Cationic metabolites in Fusobacterium nucleatum co-cultured with Streptococcus gordonii across a membrane versus alone

Fusobacterium nucleatum ATCC 25586 was grown for 6 h in a defined medium in the lower chamber of a Transwell plate, with Streptococcus gordonii or with medium only in the upper insert. The membrane lets metabolites pass but keeps the bacteria apart, so only F. nucleatum cells were harvested. S. gordonii breaks down arginine through the arginine deiminase pathway and exports ornithine, which F. nucleatum can decarboxylate to putrescine. Cationic metabolites were profiled by capillary electrophoresis time-of-flight mass spectrometry.

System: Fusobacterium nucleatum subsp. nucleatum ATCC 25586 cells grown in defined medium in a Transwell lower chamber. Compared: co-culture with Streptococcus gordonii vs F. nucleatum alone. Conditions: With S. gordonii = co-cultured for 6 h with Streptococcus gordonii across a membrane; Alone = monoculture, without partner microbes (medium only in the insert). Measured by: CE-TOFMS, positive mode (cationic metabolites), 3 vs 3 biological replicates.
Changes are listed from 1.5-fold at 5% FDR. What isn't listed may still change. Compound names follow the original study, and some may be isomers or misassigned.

Of 37 compounds compared, 2 were higher and none lower in “With S. gordonii” than in “Alone”.

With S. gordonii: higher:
Metabolite	Fold
Alanine	2.1x

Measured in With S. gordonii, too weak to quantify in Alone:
Molecule	Replicates detected
N-Acetylornithine	3/3

N-Acetylornithine was not detected in F. nucleatum grown alone. It is an acetylated form of ornithine, the amino acid that S. gordonii releases. Alanine also rose, in line with greater amino acid availability from the partner.